# Sus scrofa HNRNPA0 Uncharacterized protein

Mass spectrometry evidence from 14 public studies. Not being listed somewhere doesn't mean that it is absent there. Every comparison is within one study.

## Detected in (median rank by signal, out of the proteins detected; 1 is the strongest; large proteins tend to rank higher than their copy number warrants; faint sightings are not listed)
kidney: #240 of 3300 (1 study)
ileum: #340 of 3300 (1 study)
cecum: #420 of 3500 (1 study)
granulosa cells: #470 of 4300 (1 study)
peripheral blood mononuclear cells: #390 of 2800 (1 study)
jejunum: #470 of 3500 (1 study)
proximal colon: #490 of 3500 (1 study)
endometrium: #610 of 5100 (1 study)
glomerulus: #370 of 1400 (1 study)
distal colon: #630 of 3200 (1 study)
lung: #660 of 2400 (1 study)
lung lower lobe: #780 of 3200 (1 study)
duodenum: #840 of 3500 (1 study)
lung upper lobe: #770 of 2900 (1 study)
IPEC-J2 cells (Sus scrofa with Salmonella enterica): #660 of 2100 (1 study)
airway leukocytes: #730 of 2400 (1 study)
IPEC-J2 cells: #790 of 2000 (1 study)
stomach pylorus: #1000 of 3000 (1 study)
breast: #880 of 2200 (1 study)
lung: #1400 of 4600 (1 study)
artery: #970 of 2100 (1 study)
liver: #1600 of 5600 (1 study)
vocal fold: #1000 of 1600 (1 study)

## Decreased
240 days vs 60 days of age — backfat of Ningxiang barrow pigs — 1.3-fold (n=3)